## TG 48:2

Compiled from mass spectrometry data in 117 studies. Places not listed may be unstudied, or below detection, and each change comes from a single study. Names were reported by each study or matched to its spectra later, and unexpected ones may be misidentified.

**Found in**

blood plasma (Homo sapiens): 20 studies
liver (Mus musculus): 10 studies
blood plasma (Mus musculus): 8 studies
blood serum (Homo sapiens): 6 studies
feces (Homo sapiens): 4 studies
subcutaneous adipose tissue (Homo sapiens): 3 studies
heart (Mus musculus): 3 studies
sciatic nerve (Mus musculus): 3 studies
breast cancer cell lines (Homo sapiens): 2 studies
kidney cancer cell lines (Homo sapiens): 2 studies
liver cancer cell lines (Homo sapiens): 2 studies
prostate cancer cell lines (Homo sapiens): 2 studies
stomach cancer cell lines (Homo sapiens): 2 studies
thyroid cancer cells (Homo sapiens): 2 studies
urinary tract cancer cells (Homo sapiens): 2 studies
visceral adipose tissue (Homo sapiens): 2 studies
urine (Homo sapiens): 2 studies
Huh-7 Lok cells (Homo sapiens): 2 studies
liver (Homo sapiens): 2 studies
cecal contents (Mus musculus): 2 studies
peritoneal macrophages (Mus musculus): 2 studies
bone marrow-derived macrophages (Mus musculus): 2 studies
retina (Mus musculus): 2 studies
skeletal muscle (Mus musculus): 2 studies
cerebral cortex (Mus musculus): 2 studies
lung airways (Mus musculus): 2 studies
blood serum (Mus musculus): 2 studies
blood plasma (Rattus norvegicus): 2 studies
feces (microbial community with Homo sapiens): 2 studies
eggs (Aedes albopictus): 1 study
bulb (Allium sativum): 1 study
blood plasma (Bos taurus): 1 study
uterine flush (Bos taurus): 1 study
follicular fluid (Bos taurus): 1 study
duodenum (Canis lupus familiaris): 1 study
ileum (Canis lupus familiaris): 1 study
blood plasma (Canis lupus familiaris): 1 study
head (Drosophila melanogaster): 1 study
fruit (Fragaria x ananassa): 1 study
autonomic ganglia cancer cell lines (Homo sapiens): 1 study
biliary tract cancer cell lines (Homo sapiens): 1 study
bone cancer cell lines (Homo sapiens): 1 study
central nervous system cancer cell lines (Homo sapiens): 1 study
endometrium cancer cell lines (Homo sapiens): 1 study
haematopoietic and lymphoid cancer cell lines (Homo sapiens): 1 study
large intestine cancer cell lines (Homo sapiens): 1 study
lung cancer cell lines (Homo sapiens): 1 study
esophagus cancer cell lines (Homo sapiens): 1 study
ovary cancer cell lines (Homo sapiens): 1 study
pancreas cancer cell lines (Homo sapiens): 1 study
pleura cancer cell lines (Homo sapiens): 1 study
salivary gland cancer cell lines (Homo sapiens): 1 study
skin cancer cell lines (Homo sapiens): 1 study
soft tissue cancer cell lines (Homo sapiens): 1 study
upper aerodigestive tract cancer cell lines (Homo sapiens): 1 study
MDA-MB-468 cells (Homo sapiens): 1 study
adipocytes (Homo sapiens): 1 study
dried blood spots (Homo sapiens): 1 study
Huh7 cells (Homo sapiens): 1 study
GSC 8-11 cells (Homo sapiens): 1 study
pancreatic cyst fluid (Homo sapiens): 1 study
skeletal muscle (Homo sapiens): 1 study
muscle (Homo sapiens): 1 study
cerebrospinal fluid (Homo sapiens): 1 study
AML cell lines (Homo sapiens): 1 study
B-cell ALL cell lines (Homo sapiens): 1 study
B-cell lymphoma cell lines (Homo sapiens): 1 study
CML cell lines (Homo sapiens): 1 study
Ewing sarcoma cell lines (Homo sapiens): 1 study
T-cell ALL cell lines (Homo sapiens): 1 study
T-cell lymphoma cell lines (Homo sapiens): 1 study
bile duct cancer cell lines (Homo sapiens): 1 study
chondrosarcoma cell lines (Homo sapiens): 1 study
colorectal cancer cell lines (Homo sapiens): 1 study
endometrial cancer cell lines (Homo sapiens): 1 study
esophageal cancer cell lines (Homo sapiens): 1 study
giant cell tumor cells (Homo sapiens): 1 study
glioma cells (Homo sapiens): 1 study
other leukemia cell lines (Homo sapiens): 1 study
NSCLC cell lines (Homo sapiens): 1 study
small cell lung cancer cells (Homo sapiens): 1 study
Burkitt lymphoma cell lines (Homo sapiens): 1 study
diffuse large B-cell lymphoma cell lines (Homo sapiens): 1 study
Hodgkin lymphoma cell lines (Homo sapiens): 1 study
medulloblastoma cell lines (Homo sapiens): 1 study
melanoma cell lines (Homo sapiens): 1 study
mesothelioma cell lines (Homo sapiens): 1 study
multiple myeloma cells (Homo sapiens): 1 study
neuroblastoma cell lines (Homo sapiens): 1 study
osteosarcoma cell lines (Homo sapiens): 1 study
ovarian cancer cell lines (Homo sapiens): 1 study
pancreatic cancer cell lines (Homo sapiens): 1 study
soft tissue sarcoma cells (Homo sapiens): 1 study
upper aerodigestive cancer cells (Homo sapiens): 1 study
K562 cells (Homo sapiens): 1 study
tongue (Homo sapiens): 1 study
jejunum lumen (Homo sapiens): 1 study
prostate (Homo sapiens): 1 study
22Rv1 cells (Homo sapiens): 1 study
hepatocytes (Homo sapiens): 1 study
HCT116 cells (Homo sapiens): 1 study
brain organoids (Homo sapiens): 1 study
intestinal lumen (Homo sapiens): 1 study
stool (Homo sapiens): 1 study
HEK293T cells (Homo sapiens): 1 study
thyroid (Homo sapiens): 1 study
aortic valve (Homo sapiens): 1 study
frontal cortex (Homo sapiens): 1 study
Hep3B cells (Homo sapiens): 1 study
A549 cells (Homo sapiens): 1 study
juvenile whole animal (Metacarcinus magister): 1 study
distal small intestine (Mus musculus): 1 study
dorsal root ganglion (Mus musculus): 1 study
macrophages (Mus musculus): 1 study
epididymal adipose tissue (Mus musculus): 1 study
cecum (Mus musculus): 1 study
cecum (Mus musculus with Bacteroides thetaiotaomicron): 1 study
kidney (Mus musculus): 1 study
blood serum (Mus musculus with Toxoplasma gondii): 1 study
inguinal adipose tissue (Mus musculus): 1 study
perigonadal adipose tissue (Mus musculus): 1 study
heart ventricle (Mus musculus): 1 study
MC38 tumor (Mus musculus): 1 study
visceral adipose tissue (Mus musculus): 1 study
feces (Mus musculus): 1 study
CD4+ T cells (Mus musculus): 1 study
portal vein plasma (Mus musculus): 1 study
leaf (Ocimum basilicum): 1 study
supraspinatus muscle (Rattus norvegicus): 1 study
distal colon (Rattus norvegicus): 1 study
colon (Rattus norvegicus): 1 study
intestinal neoplasm (Rattus norvegicus): 1 study
liver (Rattus norvegicus): 1 study
blood serum (Rattus norvegicus): 1 study
fruit (Solanum lycopersicum): 1 study

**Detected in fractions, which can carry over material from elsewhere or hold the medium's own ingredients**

corpus luteum, lipid droplets (Bos taurus): 1 study
culture medium (Homo sapiens): 1 study
blood plasma, HDL (Homo sapiens): 1 study
skeletal muscle, mitochondria (Homo sapiens): 1 study
frontal cortex, extracellular vesicles (Homo sapiens): 1 study
endothelial cells, extracellular vesicles (Mus musculus): 1 study
kidney cortex, mitochondria (Rattus norvegicus): 1 study
cultured cells, culture medium (Veillonella parvula): 1 study

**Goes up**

blood plasma of male C57BL/6 mice; diet reversal to 10% fat vs continued high-fat diet, at 24 weeks: 1.9-fold (n=8)
blood plasma of male C57BL/6 mice; diet reversal to 10% fat vs continued high-fat diet, both with streptozotocin, at 24 weeks: 2.7-fold (n=9)
blood plasma of healthy adult volunteers; 2 h vs 0 h after a control-fat meal: 3.5-fold (n=20)
blood plasma of healthy adults; 2 h vs 0 h after a control fat meal: 3.4-fold (n=20)
blood plasma of healthy adult humans; 2 h vs 0 h after control fat meal: 3.8-fold (n=20)
blood plasma of healthy adult humans; 4 h vs 0 h after control fat meal: 3.2-fold (n=20)
blood plasma of healthy adult volunteers; enteral nutrition diet vs omnivore diet, day 5: 2.3-fold (n=9)
blood plasma of rats fed a high-fat diet; after meal vs before meal, high-fat diet: 2.4-fold (n=10)
serum from older men; diabetes vs non-diabetic controls: 2.6-fold (n=5)
human iPSC-derived brain organoids; PTEN, TP53, CDKN2A and CDKN2B knockout vs wild type, both 1 month old: 1.8-fold (n=5)
human iPSC-derived brain organoids; PTEN and TP53 knockout vs wild type, both 4 months old: 4.6-fold (n=5)
human iPSC-derived brain organoids; PTEN, TP53, CDKN2A and CDKN2B knockout vs wild type, both 4 months old: 3.1-fold (n=5)
in vitro differentiated CD4+ T cells from wild-type C57BL/6 mice; Th17 conditions vs no added cytokines, wild type: 2.1-fold (n=3)
dried blood spots from older men; diabetes vs non-diabetic controls: 3.8-fold (n=5)
human HCT 116 colon carcinoma cells; outer layer of 3D spheroid vs 2D monolayer: 4.4-fold (n=4)
cultured primary human hepatocytes; fatty acid-enriched medium vs untreated: 2-fold (n=4)
liver of adult male C57BL/6 mice; maternal high-fat diet vs maternal control diet, offspring on control diet: 3.8-fold (n=5)
liver of adult male C57BL/6 mice; high-fat diet for mother and offspring vs control diet for both: 5.7-fold (n=4)
microdissected lung airways of adult male BALB/c mice; ozone vs filtered air, saline-sensitized: 1.6-fold (n=8)
left supraspinatus muscle of rats; 10 days after rotator cuff tear vs before tear: 3.7-fold (n=5)
left supraspinatus muscle of rats; 30 days after rotator cuff tear vs before tear: 3.4-fold (n=5)
left supraspinatus muscle of rats; 60 days after rotator cuff tear vs before tear: 6.3-fold (n=5)
visceral white adipose tissue pools from humans; obese vs lean, visceral depot: 1.8-fold (n=3)

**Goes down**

plasma of obese postmenopausal breast cancer survivors on the Ornish diet weight-loss program; 6 months vs baseline on the Ornish diet: 1.7-fold (n=10)
blood plasma of male C57BL/6 mice; high-fat diet vs control diet, at 16 weeks: 8.8-fold (n=10)
blood plasma of male C57BL/6 mice; high-fat diet vs control diet, at 24 weeks: 3.3-fold (n=8)
blood plasma of rats fed a high-fat diet vs blood plasma of rats fed a low-fat control diet; high-fat diet vs low-fat control diet, before meal: 3.2-fold (n=10)
blood plasma of Ldlr-/- mice fed a high-fat diet enriched in trans unsaturated fatty acids; myriocin vs no myriocin, both on trans-unsaturated high-fat diet: 2-fold (n=10)
blood plasma of 26-week-old female mice; alkylglycerol diet vs standard chow, in dilated cardiomyopathy: 1.9-fold (n=7)
blood plasma of 26-week-old female mice; alkylglycerol diet vs standard chow, in non-transgenic mice: 1.6-fold (n=11)
blood plasma of 26-week-old male mice; alkylglycerol diet vs standard chow, in dilated cardiomyopathy: 1.5-fold (n=8)
serum of adult male and female Sprague-Dawley rats; repeated closed-head impacts vs sham, 4 h after: 1.8-fold (n=11)
serum of adult mice; fasted vs fed in TgL mice after tamoxifen: 4-fold (n=4)
colon of rats; fish oil vs control: 2.2-fold (n=3)
colon of rats; fish oil vs no fish oil, both with AOM: 2.3-fold (n=3)
distal colon of rats; fish oil vs no fish oil, without tumor: 1.9-fold (n=3)
dorsal root ganglia of male C57BL/6 mice; diet reversal to 10% fat vs continued high-fat diet, at 24 weeks: 1.7-fold (n=10)
liver of male C57BL/6J mice; aged (112 weeks) vs young (8 weeks): 2.5-fold (n=5)
liver of adult male C57BL/6J mice; high fat diet vs low fat diet, both with vehicle: 2.1-fold (n=12)
liver of adult male C57BL/6 mice; macrophage Hif1a knockout vs wild type, maternal high-fat diet and control diet for offspring: 4.2-fold (n=5)

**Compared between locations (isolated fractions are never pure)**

Mus musculus; bone marrow-derived macrophages vs resident peritoneal macrophages: 3-fold lower (n=6)